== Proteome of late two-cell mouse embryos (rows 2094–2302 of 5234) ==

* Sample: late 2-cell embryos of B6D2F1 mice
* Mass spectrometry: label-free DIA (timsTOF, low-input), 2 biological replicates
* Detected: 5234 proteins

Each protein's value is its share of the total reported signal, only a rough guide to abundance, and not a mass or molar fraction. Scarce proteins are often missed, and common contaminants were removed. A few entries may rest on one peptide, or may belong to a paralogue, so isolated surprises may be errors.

gene	protein_id	share (ppm)	found_in
Pstpip1	P97814	50	2/2
Csnk2a2	O54833	50	2/2
Sars2	Q9JJL8	50	2/2
Spdl1	Q923A2	50	2/2
Cmtr1	Q9DBC3	50	2/2
Caprin1	Q60865	50	2/2
Kcmf1	Q80UY2	50	2/2
Bdh1	Q80XN0	49	2/2
Snrpb/Snrpn	P27048	49	2/2
Echdc3	Q9D7J9	49	2/2
Smarca2	Q6DIC0	49	2/2
Arfgap3	Q9D8S3	49	2/2
Sms	P97355	49	2/2
Slc25a17	O70579	49	2/2
Ubac2	Q8R1K1	49	2/2
Dsp	E9Q557	49	2/2
Sdhc	Q9CZB0	49	2/2
Pfkp	Q9WUA3	49	2/2
Ppp6r3	Q922D4	49	2/2
Psip1	Q99JF8	49	2/2
Tubg2	Q8VCK3	49	2/2
Enoph1	Q8BGB7	49	2/2
Cd151	O35566	49	2/2
Sptan1	P16546	49	2/2
Mipep	A6H611	49	2/2
Pygb	Q8CI94	49	2/2
Cyb561d2	Q9WUE3	49	2/2
Ghitm	Q91VC9	49	2/2
Sh3bp2	Q06649	49	2/2
Prkar1a	Q9DBC7	49	2/2
Arglu1	Q3UL36	49	2/2
Acot13	Q9CQR4	49	2/2
Ptpn1	P35821	49	2/2
Hmgn5	Q9JL35	49	2/2
Igsf8	Q8R366	49	2/2
Bnip1	Q6QD59	49	2/2
Acads	Q07417	49	2/2
Mon2	Q80TL7	49	2/2
Safb	D3YXK2	48	2/2
Tm7sf3	Q9CRG1	48	2/2
Arfgef1	G3X9K3	48	2/2
Sdhd	Q9CXV1	48	2/2
Ndfip1	Q8R0W6	48	2/2
Nrbf2	Q8VCQ3	48	2/2
Mapkap1	Q8BKH7	48	2/2
Nup88	Q8CEC0	48	2/2
Tmem42	Q9CR22	48	2/2
Mtdh	Q80WJ7	48	2/2
Acaa2	Q8BWT1	48	2/2
Arpc5	Q9CPW4	48	2/2
Ssr1	Q9CY50	48	2/2
Nudcd1	Q6PIP5	48	2/2
Cox17	P56394	48	2/2
Pde12	Q3TIU4	48	2/2
Plpp3	Q99JY8	48	2/2
Asap1	Q9QWY8	48	2/2
Rnps1	Q99M28	48	2/2
Slc35f6	Q8VE96	48	2/2
Casp8	O89110	48	2/2
Ern1	Q9EQY0	48	2/2
Atp2b4	Q6Q477	48	2/2
Dek	Q7TNV0	48	2/2
Cpox	P36552	48	2/2
Dnajb1	Q9QYJ3	48	2/2
Sytl2	Q99N50	48	2/2
Dhrs3	O88876	48	2/2
Nmt1	O70310	48	2/2
Slc25a46	Q9CQS4	48	2/2
Scrn2	Q8VCA8	48	2/2
Smndc1	Q8BGT7	48	2/2
Kctd3	Q8BFX3	48	2/2
H2bc1	P70696	48	2/2
Abcb6	Q9DC29	48	2/2
Tma7	Q8K003	47	2/2
Stk38l	Q7TSE6	47	2/2
Gmppb	Q8BTZ7	47	2/2
Mia2	Q91ZV0	47	2/2
Ap3m1	Q9JKC8	47	2/2
Dpcd	Q8BPA8	47	2/2
Mest	Q07646	47	2/2
Atg2a	Q6P4T0	47	2/2
Rpl5	P47962	47	2/2
Psen1	P49769	47	2/2
Pdk1	Q8BFP9	47	2/2
Pip4p1	Q3TWL2	47	2/2
Apba1	B2RUJ5	47	2/2
Acss2	Q9QXG4	47	2/2
Ppp2r2a	Q6P1F6	47	2/2
Uap1l1	Q3TW96	47	2/2
Mydgf	Q9CPT4	47	2/2
Epb41	P48193	47	2/2
Srsf2	Q62093	47	2/2
Tmed2	Q9R0Q3	47	2/2
Camk2d	Q6PHZ2	47	2/2
Prpf8	Q99PV0	47	2/2
Reps1	O54916	47	2/2
Entpd6	Q3U0P5	47	2/2
Tkfc	Q8VC30	47	2/2
Ccno	P0C242	47	2/2
Slk	O54988	46	2/2
Ccdc50	Q810U5	46	2/2
Sirt1	Q923E4	46	2/2
Znf207	Q9JMD0	46	2/2
Tbc1d17	Q8BYH7	46	2/2
Fasn	P19096	46	2/2
Xpo5	Q924C1	46	2/2
Pes1	Q9EQ61	46	2/2
Fam32a	Q9CR80	46	2/2
Twf2	Q9Z0P5	46	2/2
Sae1	Q9R1T2	46	2/2
Ralgps2	Q9ERD6	46	2/2
Rgs10	Q9CQE5	46	2/2
Zscan4f/Zscan4c	Q3URS2	46	2/2
Naa11	Q3UX61	46	2/2
Pex26	Q8BGI5	46	2/2
Tmem59	Q9QY73	46	2/2
Mcm4	P49717	46	2/2
Glt8d1	Q6NSU3	46	2/2
Pom121	Q8K3Z9	46	2/2
Ptma	P26350	46	2/2
Tmem143	Q8VD26	46	2/2
Pqbp1	Q91VJ5	46	2/2
Myo1b	P46735	46	2/2
Prc1	Q99K43	46	2/2
mt-Co3	P00416	46	2/2
Pcyt1a	P49586	46	2/2
Cmc1	Q9CPZ8	46	2/2
Dbil5	O09035	46	2/2
Dlg1	Q811D0	45	2/2
Helq	Q2VPA6	45	2/2
Clta	O08585	45	2/2
Cfap298	Q8BL95	45	2/2
Napg	Q9CWZ7	45	2/2
Hdac2	P70288	45	2/2
Mrpl43	Q99N89	45	2/2
Ube4b	Q9ES00	45	2/2
Eef1akmt1	Q9CY45	45	2/2
Rab33b	O35963	45	2/2
Numb	Q9QZS3	45	2/2
Cul4a	Q3TCH7	45	2/2
Usp8	Q80U87	45	2/2
Ndufs8	Q8K3J1	45	2/2
Gys2	Q8VCB3	45	2/2
Kif3a	P28741	45	2/2
Erlin1	Q91X78	45	2/2
Ndufaf5	A2APY7	45	2/2
Hmgb3	O54879	45	2/2
Nup58	Q8R332	45	2/2
Stg	Q8BM15	45	2/2
Aplf	Q9D842	45	2/2
Fig4	Q91WF7	45	2/2
Ntmt1	Q8R2U4	45	2/2
Prkar1b	P12849	45	2/2
Stx12	Q9ER00	45	2/2
Slc44a1	Q6X893	45	2/2
Tbc1d10a	P58802	45	2/2
Myef2	Q8C854	45	2/2
Bola1	Q9D8S9	45	2/2
Haus5	Q9D786	45	2/2
Tsg101	Q61187	45	2/2
Nucb1	Q02819	45	2/2
Surf1	P09925	45	2/2
Bmp2k	Q91Z96	45	2/2
Gtf2b	P62915	44	2/2
Commd3	Q63829	44	1/2
Ppt2	O35448	44	2/2
Dnmt3a	O88508	44	2/2
Stard7	Q8R1R3	44	2/2
Gk5	Q8BX05	44	2/2
Higd1a	Q9JLR9	44	2/2
Hsd17b7	O88736	44	2/2
Rtn4	Q99P72	44	2/2
Coq6	Q8R1S0	44	2/2
Rnf146	Q9CZW6	44	2/2
Poldip3	Q8BG81	44	2/2
Dhx36	Q8VHK9	44	2/2
Patj	Q63ZW7	44	2/2
Rpl36a	P83882	44	2/2
Trappc12	Q8K2L8	44	2/2
Mtatp8	P03930	44	2/2
Tgoln1/Tgoln2	Q62313	44	2/2
Rbmxl1	Q91VM5	44	2/2
Prpf6	Q91YR7	44	2/2
Ilf2	Q9CXY6	44	2/2
Rbm25	B2RY56	44	2/2
Maea	Q4VC33	44	2/2
Uggt1	Q6P5E4	44	2/2
Ezr	P26040	44	2/2
Trappc4	Q9ES56	44	2/2
Stx6	Q9JKK1	44	2/2
Itga6	Q61739	44	2/2
Xrn2	Q9DBR1	44	2/2
Lman2l	P59481	43	2/2
Smchd1	Q6P5D8	43	2/2
Ndufb9	Q9CQJ8	43	2/2
Dctn4	Q8CBY8	43	2/2
Atp5mj	P56379	43	2/2
Umps	P13439	43	2/2
Cert1	Q9EQG9	43	2/2
Cwc22	Q8C5N3	43	2/2
Ndufs4	Q9CXZ1	43	2/2
Mavs	Q8VCF0	43	2/2
Tusc2	Q9WVF8	43	2/2
Bet1	O35623	43	2/2
Ube2j1	Q9JJZ4	43	2/2
Golga4	Q91VW5	43	2/2
Mospd2	Q9CWP6	43	2/2
Gja1	P23242	43	2/2
Vmp1	Q99KU0	43	2/2